APEX2 proximity labelling around SEC13 in human 293T cells with intact TECPR2

SEC13 forms the outer layer of the COPII coat together with SEC31, and it is also a component of the nuclear pore complex. APEX2-tagged SEC13 was expressed in 293T cells with intact TECPR2, and nearby proteins were biotinylated by a short biotin-phenol and peroxide pulse, then purified on streptavidin. Cells expressing APEX2 alone served as the reference.

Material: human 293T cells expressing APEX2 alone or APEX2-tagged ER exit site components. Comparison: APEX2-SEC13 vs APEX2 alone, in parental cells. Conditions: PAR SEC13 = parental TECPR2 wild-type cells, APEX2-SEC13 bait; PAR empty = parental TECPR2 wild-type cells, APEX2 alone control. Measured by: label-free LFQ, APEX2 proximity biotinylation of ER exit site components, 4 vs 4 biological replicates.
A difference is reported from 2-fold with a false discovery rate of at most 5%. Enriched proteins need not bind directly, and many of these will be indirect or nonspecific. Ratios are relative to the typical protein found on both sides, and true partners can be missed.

Of 818 proteins compared, 329 were enriched.

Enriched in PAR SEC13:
* MAP1B Microtubule-associated protein 1B — 100-fold, 4/4 agree
* RANBP2 E3 SUMO-protein ligase RanBP2 — 99-fold, 4/4 agree
* SEC23B Protein transport protein Sec23B — 85-fold, 4/4 agree
* VCP Transitional endoplasmic reticulum ATPase — 62-fold, 4/4 agree
* ACTN4 Alpha-actinin-4 — 52-fold, 4/4 agree
* USP9X Ubiquitin carboxyl-terminal hydrolase 9X — 49-fold, 4/4 agree
* EIF3A Eukaryotic translation initiation factor 3 subunit A — 43-fold, 4/4 agree
* SPTBN1 Spectrin beta chain, non-erythrocytic 1 — 41-fold, 4/4 agree
* DYNC1H1 Cytoplasmic dynein 1 heavy chain 1 — 37-fold, 4/4 agree
* IRS4 Insulin receptor substrate 4 — 36-fold, 4/4 agree
* SEC23IP SEC23-interacting protein — 36-fold, 4/4 agree
* UBAP2L Ubiquitin-associated protein 2-like — 31-fold, 4/4 agree
* SPTAN1 Spectrin alpha chain, non-erythrocytic 1 — 31-fold, 4/4 agree
* CLTC Clathrin heavy chain 1 — 30-fold, 4/4 agree
* ATXN2L Ataxin-2-like protein — 29-fold, 4/4 agree
* SEC31A Protein transport protein Sec31A — 28-fold, 4/4 agree
* PRRC2C Protein PRRC2C — 27-fold, 4/4 agree
* SEC24A Protein transport protein Sec24A — 26-fold, 4/4 agree
* FLNB Filamin-B — 25-fold, 4/4 agree
* EIF4G1 Eukaryotic translation initiation factor 4 gamma 1 — 24-fold, 4/4 agree
* CTTN Src substrate cortactin — 23-fold, 4/4 agree
* SEC24C Protein transport protein Sec24C — 23-fold, 4/4 agree
* ESYT1 Extended synaptotagmin-1 — 22-fold, 4/4 agree
* EIF3C/EIF3CL Eukaryotic translation initiation factor 3 subunit C — 20-fold, 4/4 agree
* IQGAP1 Ras GTPase-activating-like protein IQGAP1 — 17-fold, 4/4 agree
* RIF1 Telomere-associated protein RIF1 — 17-fold, 4/4 agree
* SNRNP200 U5 small nuclear ribonucleoprotein 200 kDa helicase — 17-fold, 4/4 agree
* PABPC4 Polyadenylate-binding protein 4 — 16-fold, 4/4 agree
* ANXA11 Annexin A11 — 16-fold, 4/4 agree
* PFN1 Profilin-1 — 15-fold, 4/4 agree
* EIF3B Eukaryotic translation initiation factor 3 subunit B — 15-fold, 4/4 agree
* RARS1 Arginine--tRNA ligase, cytoplasmic — 15-fold, 4/4 agree
* AFDN Afadin — 13-fold, 4/4 agree
* CAPRIN1 Caprin-1 — 13-fold, 4/4 agree
* NUP153 Nuclear pore complex protein Nup153 — 13-fold, 4/4 agree
* CAD Multifunctional protein CAD — 13-fold, 4/4 agree
* MDN1 Midasin — 12-fold, 4/4 agree
* SUGP2 SURP and G-patch domain-containing protein 2 — 11-fold, 4/4 agree
* PABPC1 Polyadenylate-binding protein 1 — 11-fold, 4/4 agree
* EPRS1 Bifunctional glutamate/proline--tRNA ligase — 11-fold, 4/4 agree
* EPB41L3 Erythrocyte membrane protein band 4.1 like 3 — 11-fold, 4/4 agree
* CKAP5 Cytoskeleton-associated protein 5 — 11-fold, 4/4 agree
* KIF5B Kinesin-1 heavy chain — 10-fold, 4/4 agree
* FKBP4 Peptidyl-prolyl cis-trans isomerase FKBP4 — 10-fold, 4/4 agree
* GCN1 Stalled ribosome sensor GCN1 — 9.6-fold, 4/4 agree
* TRIM28 Transcription intermediary factor 1-beta — 9.6-fold, 4/4 agree
* DDX20 Probable ATP-dependent RNA helicase DDX20 — 9.2-fold, 4/4 agree
* FLNA Filamin-A — 9-fold, 4/4 agree
* EEF1D Elongation factor 1-delta — 8.7-fold, 4/4 agree
* SMARCC2 SWI/SNF complex subunit SMARCC2 — 8.6-fold, 4/4 agree
* KTN1 Kinectin — 8.4-fold, 4/4 agree
* DDX1 ATP-dependent RNA helicase DDX1 — 8.4-fold, 4/4 agree
* TLN1 Talin-1 — 8.2-fold, 4/4 agree
* EFTUD2 116 kDa U5 small nuclear ribonucleoprotein component — 7.8-fold, 4/4 agree
* CANX Calnexin — 7.6-fold, 4/4 agree
* IPO5 Importin-5 — 7.5-fold, 4/4 agree
* QARS1 Glutamine--tRNA ligase — 7.4-fold, 4/4 agree
* PSMC4 26S proteasome regulatory subunit 6B — 7.1-fold, 4/4 agree
* FHL1 Four and a half LIM domains protein 1 — 7-fold, 4/4 agree
* ANXA7 Annexin A7 — 6.7-fold, 4/4 agree
* PRPF8 Pre-mRNA-processing-splicing factor 8 — 6.6-fold, 4/4 agree
* HUWE1 E3 ubiquitin-protein ligase HUWE1 — 6.6-fold, 4/4 agree
* HCFC1 Host cell factor 1 — 6.5-fold, 4/4 agree
* RANGAP1 Ran GTPase-activating protein 1 — 6.2-fold, 4/4 agree
* YTHDF2 YTH domain-containing family protein 2 — 6.2-fold, 4/4 agree
* EPPK1 Epiplakin — 6.2-fold, 4/4 agree
* MARS1 Methionine--tRNA ligase, cytoplasmic — 5.8-fold, 4/4 agree
* AHNAK Neuroblast differentiation-associated protein AHNAK — 5.7-fold, 4/4 agree
* AIMP2 Aminoacyl tRNA synthase complex-interacting multifunctional protein 2 — 5.6-fold, 4/4 agree
* PRMT1 Protein arginine N-methyltransferase 1 — 5.5-fold, 4/4 agree
* COPA Coatomer subunit alpha — 5.4-fold, 4/4 agree
* IARS1 Isoleucine--tRNA ligase, cytoplasmic — 5.4-fold, 4/4 agree
* LARS1 Leucine--tRNA ligase, cytoplasmic — 5.3-fold, 4/4 agree
* CNOT1 CCR4-NOT transcription complex subunit 1 — 5.3-fold, 4/4 agree
* AIMP1 Aminoacyl tRNA synthase complex-interacting multifunctional protein 1 — 5.2-fold, 4/4 agree
* LIMA1 LIM domain and actin-binding protein 1 — 4.9-fold, 4/4 agree
* IMPDH2 Inosine-5'-monophosphate dehydrogenase 2 — 4.9-fold, 4/4 agree
* ACSL3 Fatty acid CoA ligase Acsl3 — 4.9-fold, 4/4 agree
* CSDE1 Cold shock domain-containing protein E1 — 4.8-fold, 4/4 agree
* ZFR Zinc finger RNA-binding protein — 4.8-fold, 4/4 agree
* HGS Hepatocyte growth factor-regulated tyrosine kinase substrate — 4.7-fold, 4/4 agree
* NUP155 Nuclear pore complex protein Nup155 — 4.7-fold, 4/4 agree
* RTCB RNA-splicing ligase RtcB homolog — 4.5-fold, 4/4 agree
* MDC1 Mediator of DNA damage checkpoint protein 1 — 4.3-fold, 4/4 agree
* KPNA2 Importin subunit alpha-1 — 4.3-fold, 4/4 agree
* AMOT Angiomotin — 4.2-fold, 4/4 agree
* U2SURP U2 snRNP-associated SURP motif-containing protein — 4.1-fold, 4/4 agree
* KRT19 Keratin, type I cytoskeletal 19 — 4-fold, 4/4 agree
* DYNLL2 Dynein light chain 2, cytoplasmic — 4-fold, 4/4 agree
* PSMD2 26S proteasome non-ATPase regulatory subunit 2 — 4-fold, 4/4 agree
* HNRNPUL1 Heterogeneous nuclear ribonucleoprotein U-like protein 1 — 4-fold, 4/4 agree
* XPO1 Exportin-1 — 4-fold, 4/4 agree
* DNAJA2 DnaJ homolog subfamily A member 2 — 3.9-fold, 4/4 agree
* TARS1 Threonine--tRNA ligase 1, cytoplasmic — 3.9-fold, 4/4 agree
* HSPH1 Heat shock protein 105 kDa — 3.8-fold, 4/4 agree
* YWHAZ 14-3-3 protein zeta/delta — 3.7-fold, 4/4 agree
* FUBP3 Far upstream element-binding protein 3 — 3.7-fold, 4/4 agree
* PSMC2 26S proteasome regulatory subunit 7 — 3.7-fold, 4/4 agree
* YIPF5 Protein YIPF5 — 3.5-fold, 4/4 agree
* G3BP1 Ras GTPase-activating protein-binding protein 1 — 3.5-fold, 4/4 agree
* PAICS Bifunctional phosphoribosylaminoimidazole carboxylase/phosphoribosylaminoimidazole succinocarboxamide synthetase — 3.5-fold, 4/4 agree
* MATR3 Matrin-3 — 3.5-fold, 4/4 agree
* SMCHD1 Structural maintenance of chromosomes flexible hinge domain-containing protein 1 — 3.5-fold, 4/4 agree
* HDLBP Vigilin — 3.4-fold, 4/4 agree
* PRKDC DNA-dependent protein kinase catalytic subunit — 3.2-fold, 4/4 agree
* RUVBL1 RuvB-like 1 — 3.2-fold, 4/4 agree
* VARS1 Valine--tRNA ligase — 3.2-fold, 4/4 agree
* EIF3G Eukaryotic translation initiation factor 3 subunit G — 3.2-fold, 4/4 agree
* XRN2 5'-3' exoribonuclease 2 — 3.2-fold, 4/4 agree
* DARS1 Aspartate--tRNA ligase, cytoplasmic — 3-fold, 4/4 agree
* SND1 Staphylococcal nuclease domain-containing protein 1 — 3-fold, 4/4 agree
* KPNB1 Importin subunit beta-1 — 3-fold, 4/4 agree
* NKRF NF-kappa-B-repressing factor — 3-fold, 4/4 agree
* NUP214 Nuclear pore complex protein Nup214 — 3-fold, 4/4 agree
* ACTA1/ACTC1/ACTG2/… Actin, alpha skeletal muscle — 3-fold, 4/4 agree
* SRPRB Signal recognition particle receptor subunit beta — 3-fold, 4/4 agree
* SMC1A Structural maintenance of chromosomes protein 1A — 2.9-fold, 4/4 agree
* EWSR1 RNA-binding protein EWS — 2.9-fold, 4/4 agree
* MKI67 Proliferation marker protein Ki-67 — 2.9-fold, 4/4 agree
* HNRNPA2B1 Heterogeneous nuclear ribonucleoproteins A2/B1 — 2.9-fold, 4/4 agree
* ZNF207 BUB3-interacting and GLEBS motif-containing protein ZNF207 — 2.9-fold, 4/4 agree
* ASNS Asparagine synthetase [glutamine-hydrolyzing] — 2.8-fold, 4/4 agree
* ALDOA Fructose-bisphosphate aldolase A — 2.8-fold, 4/4 agree
* PLS3 Plastin-3 — 2.7-fold, 4/4 agree
* CNN3 Calponin-3 — 2.7-fold, 4/4 agree
* HSPA8 Heat shock cognate 71 kDa protein — 2.7-fold, 4/4 agree
* ATP2A2 Sarcoplasmic/endoplasmic reticulum calcium ATPase 2 — 2.7-fold, 4/4 agree
* ACLY ATP-citrate synthase — 2.6-fold, 4/4 agree
* PDCD6IP Programmed cell death 6-interacting protein — 2.6-fold, 4/4 agree
* YWHAE 14-3-3 protein epsilon — 2.6-fold, 4/4 agree
* SYNCRIP Heterogeneous nuclear ribonucleoprotein Q — 2.5-fold, 4/4 agree
* KRT18 Keratin, type I cytoskeletal 18 — 2.5-fold, 4/4 agree
* TXLNG Gamma-taxilin — 2.5-fold, 4/4 agree
* PPM1G Protein phosphatase 1G — 2.4-fold, 4/4 agree
* SMC4 Structural maintenance of chromosomes protein 4 — 2.4-fold, 4/4 agree
* PSMC3 26S proteasome regulatory subunit 6A — 2.4-fold, 4/4 agree
* TNPO1 Transportin-1 — 2.4-fold, 4/4 agree
* FUS RNA-binding protein FUS — 2.3-fold, 4/4 agree
* RAD50 DNA repair protein RAD50 — 2.3-fold, 4/4 agree
* THOC2 THO complex subunit 2 — 2.3-fold, 4/4 agree
* TXLNA Alpha-taxilin — 2.3-fold, 4/4 agree
* PEF1 Peflin — 2.3-fold, 4/4 agree
* DBN1 Drebrin — 2.3-fold, 4/4 agree
* DDX3X ATP-dependent RNA helicase DDX3X — 2.3-fold, 4/4 agree
* PFKP ATP-dependent 6-phosphofructokinase, platelet type — 2.2-fold, 4/4 agree
* CORO1C Coronin-1C — 2.2-fold, 4/4 agree
* NUMA1 Nuclear mitotic apparatus protein 1 — 2.2-fold, 4/4 agree
* KHSRP Far upstream element-binding protein 2 — 2.1-fold, 4/4 agree
* ATP1A1 Sodium/potassium-transporting ATPase subunit alpha-1 — 2.1-fold, 4/4 agree
* HSPA1B/HSPA1A Heat shock 70 kDa protein 1B — 2.1-fold, 4/4 agree
* THRAP3 Thyroid hormone receptor-associated protein 3 — 2.1-fold, 4/4 agree
* KIF23 Kinesin-like protein KIF23 — 2.1-fold, 4/4 agree
* RAI14 Ankycorbin — 2.1-fold, 4/4 agree
* PAIP1 Polyadenylate-binding protein-interacting protein 1 — 2.1-fold, 4/4 agree
* DNAJA1 DnaJ homolog subfamily A member 1 — 2.1-fold, 4/4 agree
* EMD Emerin — 2.1-fold, 4/4 agree
* LSM14A Protein LSM14 homolog A — 2.1-fold, 4/4 agree
* SMARCA5 SWI/SNF-related matrix-associated actin-dependent regulator of chromatin subfamily A member 5 — 2.1-fold, 4/4 agree
* RTRAF RNA transcription, translation and transport factor protein — 2.1-fold, 4/4 agree
* MTA2 Metastasis-associated protein MTA2 — 2.1-fold, 4/4 agree
* FASN Fatty acid synthase — 2-fold, 4/4 agree
* GLRX3 Glutaredoxin-3 — 2-fold, 4/4 agree
* MAP4 Microtubule-associated protein 4 — 2-fold, 4/4 agree
* GTF3C5 General transcription factor 3C polypeptide 5 — 2-fold, 4/4 agree
* NUP88 Nuclear pore complex protein Nup88 — 2-fold, 4/4 agree
* TAF15 TATA-binding protein-associated factor 2N — 2-fold, 4/4 agree
* PPP1CA Serine/threonine-protein phosphatase PP1-alpha catalytic subunit — 2-fold, 4/4 agree

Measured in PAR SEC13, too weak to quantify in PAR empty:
* SEC13 Protein SEC13 homolog — 4/4 replicates
* ANK2 Ankyrin-2 — 4/4 replicates
* AKAP12 A-kinase anchor protein 12 — 4/4 replicates
* TJP1 Tight junction protein 1 — 4/4 replicates
* AKAP17A A-kinase anchor protein 17A — 4/4 replicates
* TJP2 Tight junction protein 2 — 4/4 replicates
* CEP170 Centrosomal protein of 170 kDa — 4/4 replicates
* SPTBN2 Spectrin beta chain, non-erythrocytic 2 — 4/4 replicates
* MACF1 Microtubule actin crosslinking factor 1 — 4/4 replicates
* EIF4B Eukaryotic translation initiation factor 4B — 4/4 replicates
* SPAG9 C-Jun-amino-terminal kinase-interacting protein 4 — 4/4 replicates
* LASP1 LIM and SH3 domain protein 1 — 4/4 replicates
* GIT1 ARF GTPase-activating protein GIT1 — 4/4 replicates
* PHF3 PHD finger protein 3 — 4/4 replicates
* BIRC6 Dual E2 ubiquitin-conjugating enzyme/E3 ubiquitin-protein ligase BIRC6 — 4/4 replicates
* KIF11 Kinesin-like protein KIF11 — 4/4 replicates
* AKAP1 A-kinase anchor protein 1, mitochondrial — 4/4 replicates
* CTNNB1 Catenin beta-1 — 4/4 replicates
* MPRIP Myosin phosphatase Rho-interacting protein — 4/4 replicates
* WNK1 Serine/threonine-protein kinase WNK1 — 4/4 replicates
* EZR Ezrin — 4/4 replicates
* SRI Sorcin — 4/4 replicates
* UTRN Utrophin — 4/4 replicates
* ARID1A AT-rich interactive domain-containing protein 1A — 4/4 replicates
* G3BP2 Ras GTPase-activating protein-binding protein 2 — 4/4 replicates
* CCAR1 Cell division cycle and apoptosis regulator protein 1 — 4/4 replicates
* FAM120A Constitutive coactivator of PPAR-gamma-like protein 1 — 4/4 replicates
* YLPM1 YLP motif-containing protein 1 — 4/4 replicates
* GEMIN5 Gem-associated protein 5 — 4/4 replicates
* NUDT21 Cleavage and polyadenylation specificity factor subunit 5 — 4/4 replicates
* GAPVD1 GTPase-activating protein and VPS9 domain-containing protein 1 — 4/4 replicates
* ITSN2 Intersectin-2 — 4/4 replicates
* DIAPH1 Protein diaphanous homolog 1 — 4/4 replicates
* STAM Signal transducing adapter molecule 1 — 4/4 replicates
* GEMIN4 Gem-associated protein 4 — 4/4 replicates
* MAPRE1 Microtubule-associated protein RP/EB family member 1 — 4/4 replicates
* ATXN2 Ataxin-2 — 4/4 replicates
* PRRC2B Protein PRRC2B — 4/4 replicates
* LSR Lipolysis-stimulated lipoprotein receptor — 4/4 replicates
* PDCD5 Programmed cell death protein 5 — 4/4 replicates
* POLR2A DNA-directed RNA polymerase II subunit RPB1 — 4/4 replicates
* RABEP1 Rab GTPase-binding effector protein 1 — 4/4 replicates
* ASCC3 Activating signal cointegrator 1 complex subunit 3 — 4/4 replicates
* ACTN1 Alpha-actinin-1 — 4/4 replicates
* WDR6 tRNA (34-2'-O)-methyltransferase regulator WDR6 — 4/4 replicates
* UBR4 E3 ubiquitin-protein ligase UBR4 — 4/4 replicates
* FUBP1 Far upstream element-binding protein 1 — 4/4 replicates
* CAV1 Caveolin-1 — 4/4 replicates
* LAS1L Ribosomal biogenesis protein LAS1L — 4/4 replicates
* AKAP13 A-kinase anchor protein 13 — 4/4 replicates
* LRRFIP1 Leucine-rich repeat flightless-interacting protein 1 — 4/4 replicates
* DIDO1 Death-inducer obliterator 1 — 4/4 replicates
* PDLIM1 PDZ and LIM domain protein 1 — 4/4 replicates
* CAP1 Adenylyl cyclase-associated protein 1 — 4/4 replicates
* OGT UDP-N-acetylglucosamine--peptide N-acetylglucosaminyltransferase 110 kDa subunit — 4/4 replicates
* LARP4 La-related protein 4 — 4/4 replicates
* HNRNPH3 Heterogeneous nuclear ribonucleoprotein H3 — 4/4 replicates
* STAU1 Double-stranded RNA-binding protein Staufen homolog 1 — 4/4 replicates
* SVIL Supervillin — 4/4 replicates
* TUBB8 Tubulin beta-8 chain — 4/4 replicates
* NUP210 Nuclear pore membrane glycoprotein 210 — 4/4 replicates
* POLR2B DNA-directed RNA polymerase II subunit RPB2 — 4/4 replicates
* SUMO1 Small ubiquitin-related modifier 1 — 4/4 replicates
* BPTF Nucleosome-remodeling factor subunit BPTF — 4/4 replicates
* ZNF318 Zinc finger protein 318 — 4/4 replicates
* EEF1B2 Elongation factor 1-beta — 4/4 replicates
* NCAPD2 Condensin complex subunit 1 — 4/4 replicates
* CSNK2A1/CSNK2A3 Casein kinase II subunit alpha — 4/4 replicates
* DPYSL2 Dihydropyrimidinase-related protein 2 — 4/4 replicates
* SYNGR2 Synaptogyrin-2 — 4/4 replicates
* DSG2 Desmoglein-2 — 4/4 replicates
* ANK3 Ankyrin-3 — 4/4 replicates
* ROCK2 Rho-associated protein kinase 2 — 4/4 replicates
* CLTA Clathrin light chain A — 4/4 replicates
* SPART Spartin — 4/4 replicates
* XPO5 Exportin-5 — 4/4 replicates
* PI4KA Phosphatidylinositol 4-kinase alpha — 4/4 replicates
* SNX9 Sorting nexin-9 — 4/4 replicates
* ANKHD1 Ankyrin repeat and KH domain-containing protein 1 — 4/4 replicates
* PSMC1 26S proteasome regulatory subunit 4 — 4/4 replicates
* DST Dystonin — 4/4 replicates
* PUM1 Pumilio homolog 1 — 4/4 replicates
* CCAR2 Cell cycle and apoptosis regulator protein 2 — 4/4 replicates
* ADD3 Gamma-adducin — 4/4 replicates
* UBAP2 Ubiquitin-associated protein 2 — 4/4 replicates
* NOL9 Polynucleotide 5'-hydroxyl-kinase NOL9 — 4/4 replicates
* KLC1 Kinesin light chain 1 — 4/4 replicates
* ITPR3 Inositol 1,4,5-trisphosphate-gated calcium channel ITPR3 — 4/4 replicates
* GDI2 Rab GDP dissociation inhibitor beta — 4/4 replicates
* SMN1 Survival motor neuron protein — 4/4 replicates
* CD2AP CD2-associated protein — 4/4 replicates
* CDH2 Cadherin-2 — 4/4 replicates
* PBRM1 Protein polybromo-1 — 4/4 replicates
* FAM98A Protein FAM98A — 4/4 replicates
* MAPRE2 Microtubule-associated protein RP/EB family member 2 — 4/4 replicates
* YWHAG 14-3-3 protein gamma — 4/4 replicates
* CAST Calpastatin — 4/4 replicates
* EPS15L1 Epidermal growth factor receptor substrate 15-like 1 — 4/4 replicates
* NAP1L1 Nucleosome assembly protein 1-like 1 — 4/4 replicates
* TP53BP1 TP53-binding protein 1 — 4/4 replicates
* TNKS1BP1 182 kDa tankyrase-1-binding protein — 4/4 replicates
* SYNE2 Nesprin-2 — 4/4 replicates
* NUP107 Nuclear pore complex protein Nup107 — 4/4 replicates
* LARP4B La-related protein 4B — 4/4 replicates
* NUP93 Nuclear pore complex protein Nup93 — 4/4 replicates
* NAA15 N-alpha-acetyltransferase 15, NatA auxiliary subunit — 4/4 replicates
* KIDINS220 Kinase D-interacting substrate of 220 kDa — 4/4 replicates
* LUZP1 Leucine zipper protein 1 — 4/4 replicates
* TTK Dual specificity protein kinase TTK — 4/4 replicates
* RBM10 RNA-binding protein 10 — 4/4 replicates
* YTHDF1 YTH domain-containing family protein 1 — 4/4 replicates
* ALDOC Fructose-bisphosphate aldolase C — 4/4 replicates
* PPP1R9B Neurabin-2 — 4/4 replicates
* ZYX Zyxin — 4/4 replicates
* CLINT1 Clathrin interactor 1 — 4/4 replicates
* MOV10 Helicase MOV-10 — 4/4 replicates
* NUP133 Nuclear pore complex protein Nup133 — 4/4 replicates
* CPSF6 Cleavage and polyadenylation specificity factor subunit 6 — 4/4 replicates
* HBS1L HBS1-like protein — 4/4 replicates
* MIA2 Melanoma inhibitory activity protein 2 — 4/4 replicates
* ADSS2 Adenylosuccinate synthetase isozyme 2 — 4/4 replicates
* ZMYM4 Zinc finger MYM-type protein 4 — 4/4 replicates
* UBE2O (E3-independent) E2 ubiquitin-conjugating enzyme — 4/4 replicates
* RAB7A Ras-related protein Rab-7a — 4/4 replicates
* PDE4DIP Myomegalin — 4/4 replicates
* LPP Lipoma-preferred partner — 4/4 replicates
* NAMPT Nicotinamide phosphoribosyltransferase — 4/4 replicates
* TBC1D15 TBC1 domain family member 15 — 4/4 replicates
* PRKAR2A cAMP-dependent protein kinase type II-alpha regulatory subunit — 4/4 replicates
* GOLGA3 Golgin subfamily A member 3 — 4/4 replicates
* RTN4 Reticulon-4 — 4/4 replicates
* EEA1 Early endosome antigen 1 — 4/4 replicates
* GIGYF2 GRB10-interacting GYF protein 2 — 4/4 replicates
* CLASP1 CLIP-associating protein 1 — 4/4 replicates
* IPO4 Importin-4 — 4/4 replicates
* YTHDC2 3'-5' RNA helicase YTHDC2 — 4/4 replicates
* SHTN1 Shootin-1 — 4/4 replicates
* ITPR2 Inositol 1,4,5-trisphosphate-gated calcium channel ITPR2 — 4/4 replicates
* SIN3A Paired amphipathic helix protein Sin3a — 4/4 replicates
* NCKAP1 Nck-associated protein 1 — 4/4 replicates
* SYAP1 Synapse-associated protein 1 — 4/4 replicates
* CLASP2 CLIP-associating protein 1 — 4/4 replicates
* SF1 Splicing factor 1 — 4/4 replicates
* NF1 Neurofibromin — 4/4 replicates
* SMARCD2 SWI/SNF-related matrix-associated actin-dependent regulator of chromatin subfamily D member 2 — 4/4 replicates
* SPTLC1 Serine palmitoyltransferase 1 — 4/4 replicates
* LRBA Lipopolysaccharide-responsive and beige-like anchor protein — 4/4 replicates
* ZFYVE16 Zinc finger FYVE domain-containing protein 16 — 4/4 replicates
* IPO9 Importin-9 — 4/4 replicates
* ABI1 Abl interactor 1 — 4/4 replicates
* KCTD12 BTB/POZ domain-containing protein KCTD12 — 4/4 replicates
* ERBIN Erbin — 4/4 replicates
* HERC2 E3 ubiquitin-protein ligase HERC2 — 4/4 replicates
* SMARCC1 SWI/SNF complex subunit SMARCC1 — 4/4 replicates
* RACGAP1 Rac GTPase-activating protein 1 — 4/4 replicates
* PRKAG1 5'-AMP-activated protein kinase subunit gamma-1 — 4/4 replicates
* PDCD6 Programmed cell death protein 6 — 4/4 replicates
* GTF3C3 General transcription factor 3C polypeptide 3 — 4/4 replicates
* CPSF7 Cleavage and polyadenylation specificity factor subunit 7 — 4/4 replicates
* VPS35 Vacuolar protein sorting-associated protein 35 — 4/4 replicates
* TP53BP2 Apoptosis-stimulating of p53 protein 2 — 4/4 replicates
* DCTN2 Dynactin subunit 2 — 4/4 replicates

Its outer-coat partner SEC31A is strongly enriched, along with inner-coat subunits SEC23B, SEC24A and SEC24C and the COPII-associated SEC23IP. Cytoskeletal proteins are prominent, including non-erythroid spectrins, alpha-actinin-4, filamin-B, ankyrin-2 and IQGAP1. So are translation and RNA-granule factors such as EIF3A, EIF4G1, ATXN2L and UBAP2L, which points to the cytoplasm surrounding exit sites rather than to direct binding partners.